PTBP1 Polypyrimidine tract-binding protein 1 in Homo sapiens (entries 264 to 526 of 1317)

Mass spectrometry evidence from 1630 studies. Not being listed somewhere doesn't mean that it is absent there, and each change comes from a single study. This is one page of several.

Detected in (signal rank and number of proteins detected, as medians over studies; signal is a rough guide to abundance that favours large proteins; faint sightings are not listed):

tumor-associated macrophages	#190 of 4700 (2 studies, 78 to 300)
KM12 cells	#200 of 5500 (2 studies, 120 to 280)
induced regulatory T cells	#160 of 3500 (1 study)
H1975 cells	#150 of 3000 (1 study)
HepG2 cells	#210 of 5700 (22 studies, middle half 150 to 300)
pluripotent stem cell-derived neurons	#180 of 4100 (1 study)
A375R cells	#210 of 5600 (1 study)
SUIT-2 cells	#130 of 2300 (2 studies, 120 to 150)
WM-266-4 cells	#140 of 2500 (1 study)
bronchial epithelial cells	#170 of 3600 (2 studies, 150 to 180)
NCI-H660 cells	#270 of 9500 (1 study)
ABC-1 cells	#160 of 3300 (1 study)
BLM cells	#250 of 7700 (1 study)
SK-MEL-147 cells	#250 of 8000 (1 study)
HL-60 cells	#190 of 4600 (6 studies, 92 to 460)
umbilical vein endothelial cells	#180 of 4100 (6 studies, 110 to 410)
1321N1 cells	#300 of 11000 (1 study)
Expi293F cells	#170 of 3400 (1 study)
B-ALL cells	#120 of 1800 (1 study)
THP-1 cells (Homo sapiens with Mycobacterium marinum)	#160 of 3100 (1 study)
IMR-32 cells	#160 of 3200 (1 study)
Panc-1 cells	#210 of 5300 (9 studies, middle half 150 to 240)
MDA-MB-468 cells	#220 of 5600 (5 studies, 90 to 430)
KM12SM cells	#240 of 6700 (1 study)
MOLM-13 cells	#200 of 4800 (4 studies, 68 to 290)
dermal lymphatic endothelial cells	#200 of 4600 (1 study)
leukemic stem/progenitor cells	#260 of 7800 (1 study)
Calu-3 cells	#250 of 7400 (2 studies, 150 to 340)
OCI cells	#160 of 2900 (1 study)
OE33 cells	#200 of 4600 (2 studies, 180 to 210)
MIA PaCa-2 cells	#210 of 5100 (13 studies, middle half 120 to 250)
medulloblastoma tumor	#260 of 8300 (1 study)
pancreatic duct-like organoids	#210 of 5200 (2 studies, 130 to 290)
AC16 cells	#230 of 6500 (2 studies, 160 to 300)
NCI-H23 cells	#210 of 5400 (2 studies, 180 to 250)
trophectoderm-like cells	#270 of 8600 (1 study)
HT-29 cells	#250 of 7100 (6 studies, 110 to 640)
HPAF-II cells	#150 of 2700 (3 studies, 150 to 170)
HPDE cells	#150 of 2500 (1 study)
BJ-5ta cells	#240 of 6400 (1 study)
teratoma	#180 of 3400 (1 study)
DLD-1 cells	#180 of 3800 (9 studies, middle half 100 to 200)
bone marrow leukemic blasts	#140 of 2200 (1 study)
coronary artery endothelial cells	#190 of 3900 (4 studies, 140 to 190)
SK-MEL-28 cells	#250 of 7000 (2 studies, 120 to 390)
NCI-H1975 cells	#220 of 5500 (2 studies, 210 to 240)
skin tumor	#180 of 3500 (2 studies, 140 to 210)
Capan-2 cells	#150 of 2400 (3 studies, 120 to 200)
mobilized peripheral blood CD34+ cells	#280 of 8300 (1 study)
U2OS cells	#210 of 4800 (20 studies, middle half 110 to 300)
kidney tubular epithelial cells	#290 of 9200 (1 study)
cytotrophoblast progenitor cells	#160 of 2900 (1 study)
brainstem organoids	#170 of 3000 (1 study)
monocytes (Homo sapiens with Zika virus)	#160 of 2800 (1 study)
KM12C cells	#260 of 6800 (1 study)
Ewing sarcoma xenograft tumors (Homo sapiens with Mus musculus)	#230 of 5600 (1 study)
VM-Cub-1 cells	#150 of 2400 (1 study)
EBC-1 cells	#220 of 5000 (2 studies, 180 to 260)
colon organoids	#180 of 3300 (3 studies, 130 to 210)
endothelial colony forming cells	#280 of 8300 (1 study)
MUTZ-3 cells	#200 of 4200 (1 study)
Tig120 fibroblasts	#180 of 3500 (1 study)
UPMM2 cells	#170 of 3000 (1 study)
PL45 cells	#160 of 2500 (1 study)
naive pluripotent stem cells	#210 of 4300 (1 study)
22Rv1 cells	#220 of 5100 (9 studies, middle half 150 to 270)
THP-1 macrophages	#200 of 4000 (10 studies, middle half 160 to 340)
HFF-1 cells	#220 of 4700 (4 studies, 160 to 360)
HEK293T cells (Homo sapiens with Human immunodeficiency virus 2)	#92 of 820 (1 study)
brain endothelial cells	#300 of 8500 (1 study)
PC-3 cells	#230 of 5200 (9 studies, middle half 170 to 280)
neural progenitor cells	#200 of 4000 (6 studies, 61 to 700)
NCH82 cells	#170 of 2600 (1 study)
pancreatic ductal adenocarcinoma cells	#120 of 1400 (1 study)
jejunal enteroids	#270 of 6700 (1 study)
lung tumor	#230 of 4700 (5 studies, 160 to 420)
naive B cells	#190 of 3300 (2 studies, 170 to 210)
skin organoid epidermis	#280 of 7100 (1 study)
T cells	#200 of 3700 (7 studies, 130 to 970)
WM239A cells	#280 of 7200 (1 study)
Calu-3 cells (Homo sapiens with Severe acute respiratory syndrome coronavirus 2)	#290 of 7400 (4 studies, 120 to 470)
ECRF24 cells	#190 of 3300 (1 study)
AML cells	#260 of 5800 (4 studies, 52 to 300)
HT-1080 cells	#240 of 5000 (5 studies, 87 to 320)
epidermal keratinocytes	#180 of 2900 (3 studies, 170 to 380)
MDA-MB-231 cells	#220 of 4100 (40 studies, middle half 150 to 290)
kidney endothelial cells	#310 of 8500 (1 study)
IMR-90 cells	#290 of 7500 (1 study)
A-498 cells	#250 of 5300 (2 studies, 230 to 260)
SUP-T1 cells	#180 of 2700 (2 studies, 92 to 260)
SW480 and SW620 cells	#200 of 3700 (1 study)
activated CD4+ T cells	#200 of 3400 (1 study)
RCC4 cells	#270 of 6300 (1 study)
CFPAC-1 cells	#160 of 2200 (2 studies, 130 to 190)
HUVEC	#270 of 6000 (7 studies, 180 to 500)
RPTEC/TERT1 cells	#200 of 3300 (2 studies, 190 to 210)
LNCaP cells	#240 of 5000 (8 studies, middle half 210 to 270)
frontal lobe	#190 of 3000 (1 study)
lung endothelial cells	#320 of 8500 (1 study)
skin fibroblasts	#220 of 4100 (9 studies, middle half 210 to 300)
colorectal cancer organoids	#240 of 4600 (4 studies, 120 to 830)
Caki-1 cells	#160 of 2200 (3 studies, 86 to 170)
IGROV1 cells	#250 of 5200 (1 study)
SUM159PT cells	#260 of 5600 (6 studies, 98 to 540)
UPMD2 cells	#200 of 3200 (1 study)
pluripotent stem cells	#270 of 5600 (1 study)
LN-229 cells	#190 of 2900 (1 study)
low-grade serous ovarian cancer cells	#210 of 3400 (1 study)
patient-derived tumoroids	#290 of 6600 (1 study)
triple-negative breast cancer cells	#170 of 2300 (1 study)
Caco-2 cells	#240 of 4500 (7 studies, 130 to 1400)
liver endothelial cells	#330 of 8400 (1 study)
neural stem cell spheroids	#180 of 2600 (1 study)
differentiated SH-SY5Y cells	#130 of 1300 (1 study)
placental villi (Homo sapiens with Zika virus)	#200 of 3200 (1 study)
NCI-H838 cells	#200 of 3100 (1 study)
pancreatic tumor epithelium	#200 of 3200 (1 study)
granulosa cells	#230 of 4000 (4 studies, 99 to 370)
Hs 766T cells	#180 of 2400 (2 studies, 160 to 200)
lymphoblastoid cells	#220 of 3600 (2 studies, 130 to 310)
C1R cells	#170 of 2200 (1 study)
cardiac endothelial cells	#340 of 8400 (1 study)
HPNE cells	#260 of 4900 (1 study)
fibroblasts	#280 of 5700 (6 studies, 62 to 1800)
diffuse intrinsic pontine glioma cells	#190 of 2600 (1 study)
induced hepatocytes	#280 of 5900 (1 study)
keratinocytes	#240 of 4100 (6 studies, 170 to 320)
BEAS-2B cells	#190 of 2500 (3 studies, 160 to 360)
HLE-B3 cells	#250 of 4600 (1 study)
MD55A3 cells	#330 of 7700 (1 study)
T24 cells	#250 of 4400 (4 studies, 97 to 870)
placental villi	#210 of 3200 (1 study)
myoblasts	#190 of 2700 (2 studies, 120 to 270)
NLF cells	#220 of 3600 (1 study)
A549 cells	#300 of 6200 (33 studies, middle half 210 to 390)
T-ALL cells	#260 of 4800 (2 studies, 220 to 300)
ACHN cells	#220 of 3400 (1 study)
TEX cells	#310 of 6800 (1 study)
A549 cells (Homo sapiens with Severe acute respiratory syndrome coronavirus 2)	#240 of 4100 (4 studies, 10 to 1600)
cerebral organoids	#290 of 5700 (8 studies, middle half 210 to 400)
intestinal organoid monolayers (Homo sapiens with microbial community)	#300 of 6300 (1 study)
urothelial tumoroids	#240 of 3800 (1 study)
H9 embryonic stem cells	#260 of 4600 (1 study)
OCI-Ly1 cells	#340 of 7900 (1 study)
craniopharyngioma	#230 of 3600 (1 study)
92-1 cells	#210 of 2900 (1 study)
luminal progenitor cells	#300 of 5800 (1 study)
breast cell lines	#190 of 2300 (1 study)
head and neck squamous cell carcinoma tumor	#380 of 9200 (1 study)
colorectal tumor	#250 of 4000 (5 studies, 130 to 330)
H1944 cells	#200 of 2700 (1 study)
U1 cells (Homo sapiens with Human immunodeficiency virus 1)	#320 of 6400 (1 study)
HEL cells	#300 of 5500 (1 study)
blood outgrowth endothelial cells	#360 of 8300 (1 study)
DAOY cells	#310 of 5900 (2 studies, 280 to 340)
DU145 cells	#320 of 6200 (2 studies, 260 to 380)
foreskin fibroblasts	#220 of 3000 (3 studies, 110 to 1500)
stem cell-derived cardiomyocyte aggregates	#250 of 4000 (1 study)
JSQ-3 cells	#230 of 3300 (1 study)
C-33 A cells	#150 of 1400 (1 study)
JHOC-5 cells	#330 of 6900 (2 studies, 230 to 440)
endometrium	#250 of 4000 (1 study)
MSTO-211H spheroids	#77 of 360 (1 study)
SQ20B cells	#230 of 3200 (1 study)
NCI-H2030 cells	#300 of 5600 (2 studies, 170 to 430)
T47D cells	#260 of 4300 (8 studies, middle half 190 to 330)
BJ fibroblasts	#200 of 2500 (1 study)
oral squamous cell carcinoma tissue	#170 of 1700 (1 study)
limbal epithelial stem cells	#260 of 4100 (1 study)
myospheres	#210 of 2500 (1 study)
fibroblasts (Homo sapiens with human cytomegalovirus)	#340 of 6600 (1 study)
microglia	#350 of 7200 (1 study)
NBL-S cells	#260 of 3900 (1 study)
MNT-1 cells	#320 of 5800 (2 studies, 150 to 490)
lymphoma cell lines	#400 of 9100 (1 study)
HepaRG cells	#200 of 2200 (3 studies, 180 to 610)
LPS141 cells	#340 of 6600 (1 study)
H292 cells	#170 of 1700 (1 study)
H1299 cells	#360 of 7300 (3 studies, 240 to 850)
HEK293A cells	#280 of 4400 (1 study)
umbilical cord blood	#200 of 2200 (1 study)
iPSC-derived cardiomyocytes	#290 of 4600 (8 studies, middle half 230 to 680)
pancreatic β-like cell spheroids	#210 of 2400 (1 study)
786-O cells	#170 of 1600 (3 studies, 77 to 300)
GAMG cells	#360 of 7000 (2 studies, 260 to 450)
BeWo b30 cells	#270 of 4000 (1 study)
CD8+ T cells	#210 of 2400 (4 studies, 94 to 440)
pericytes	#340 of 6500 (1 study)
Caki-2 cells	#200 of 2100 (2 studies, 120 to 270)
urothelial tumor cells	#260 of 3700 (1 study)
MCF10A cells	#250 of 3400 (11 studies, middle half 160 to 320)
air-liquid interface bronchial epithelial cultures (Homo sapiens with Rhinovirus C)	#190 of 1900 (1 study)
placenta barrier model	#360 of 7000 (1 study)
pancreatic neuroendocrine neoplasm	#360 of 7000 (1 study)
MM.1S cells	#330 of 5600 (8 studies, middle half 200 to 460)
HFFF-TERT fibroblasts (Homo sapiens with human cytomegalovirus)	#330 of 5800 (1 study)
ACH-3P cells	#220 of 2600 (1 study)
SNU-475 cells	#140 of 1000 (1 study)
jejunal mucosa	#350 of 6400 (1 study)
SK-HEP-1 cells	#260 of 3600 (1 study)
SK-MEL-2 cells	#360 of 6600 (1 study)
adrenal medulla	#220 of 2400 (1 study)
peripheral blood mononuclear cells	#340 of 5900 (5 studies, 150 to 2200)
SK-OV-3 cells	#260 of 3400 (6 studies, 130 to 420)
melanoma tumor	#230 of 2700 (1 study)
Caco-2 cells (Homo sapiens with Severe acute respiratory syndrome coronavirus 2)	#320 of 5100 (4 studies, 190 to 450)
stem cell-derived islets	#310 of 4700 (1 study)
cardiac fibroblasts	#250 of 3200 (2 studies, 230 to 280)
cancer-associated fibroblasts	#370 of 6700 (2 studies, 300 to 440)
nasal epithelium ALI culture	#300 of 4300 (1 study)
ovarian carcinoma	#300 of 4400 (1 study)
NCI-H929 cells	#420 of 8500 (1 study)
MRC-5 cells	#270 of 3500 (3 studies, 150 to 860)
monocytes	#250 of 2900 (4 studies, 160 to 410)
bone marrow plasma cells	#320 of 4900 (2 studies, 230 to 420)
N/TERT-1 keratinocytes	#380 of 6900 (1 study)
SW1710 cells	#230 of 2500 (1 study)
lung adenocarcinoma cells	#390 of 7100 (2 studies, 49 to 730)
cortical organoids	#320 of 4800 (5 studies, 250 to 2500)
myoblasts (Homo sapiens with Zika virus)	#260 of 3300 (1 study)
neuroblastoma cells	#240 of 2700 (2 studies, 150 to 330)
MEL202 R625G-DEG cells	#410 of 7900 (1 study)
brain microvascular endothelial cells	#320 of 4900 (5 studies, 220 to 370)
iPSC-derived astrocytes (Homo sapiens with JC polyomavirus)	#400 of 7600 (1 study)
U-87 MG cells	#330 of 5200 (4 studies, 200 to 830)
MDA-MB-231-LM2 cells	#350 of 5600 (1 study)
RPE1 cells	#250 of 3000 (6 studies, 76 to 450)
ES-2 cells	#320 of 4800 (1 study)
embryo	#160 of 1200 (1 study)
melanoma	#400 of 7300 (3 studies, 230 to 500)
B cells	#250 of 2900 (3 studies, 190 to 2200)
metastatic tumor	#220 of 2100 (1 study)
mammary epithelial and breast cancer cell lines	#310 of 4300 (1 study)
CD4+CCR6+ T cells	#340 of 5000 (1 study)
BT-474 cells	#360 of 5800 (4 studies, 170 to 420)
Hep3B2.1-7 cells	#390 of 6600 (1 study)
MCF7-TR cells	#170 of 1300 (1 study)
myotubes	#240 of 2500 (3 studies, 120 to 370)
pheochromocytoma cells	#290 of 3600 (1 study)
451Lu cells	#300 of 4000 (1 study)
nasal epithelium ALI culture (Homo sapiens with Severe acute respiratory syndrome coronavirus 2)	#320 of 4300 (1 study)
NCI-H1568 cells	#410 of 7200 (1 study)
BT-20 cells	#380 of 6000 (2 studies, 130 to 620)
EGI-1 cells	#370 of 5800 (1 study)
ARPE-19 cells	#390 of 6600 (2 studies, 220 to 560)
astrocytes (Homo sapiens with Human immunodeficiency virus 1 with Severe acute respiratory syndrome coronavirus 2)	#360 of 5600 (1 study)
BT-549 cells	#370 of 5900 (4 studies, 260 to 1200)
trophoblast stem cells	#350 of 5200 (2 studies, 300 to 410)
blastocyst	#370 of 5800 (1 study)
JJN-3 cells	#450 of 8400 (1 study)
GSC456 glioblastoma stem cells	#410 of 7000 (1 study)
cancer cell lines	#410 of 6900 (2 studies, 260 to 560)
articular chondrocytes	#310 of 4000 (2 studies, 280 to 340)
HaCaT cells	#240 of 2300 (10 studies, middle half 140 to 280)
aortic endothelial cells	#390 of 6100 (2 studies, 310 to 470)
Huh7 cells (Homo sapiens with Severe acute respiratory syndrome coronavirus 2)	#380 of 5900 (2 studies, 150 to 620)
transplanted colon organoids	#340 of 4700 (1 study)
AMO-1 cells	#320 of 3900 (2 studies, 220 to 410)
QH cells	#300 of 3500 (1 study)
skin-derived mast cells	#320 of 4100 (1 study)
bone marrow stromal stem cells	#310 of 3700 (1 study)
AGS cells	#370 of 5300 (3 studies, 230 to 420)
urothelial cells	#440 of 7500 (1 study)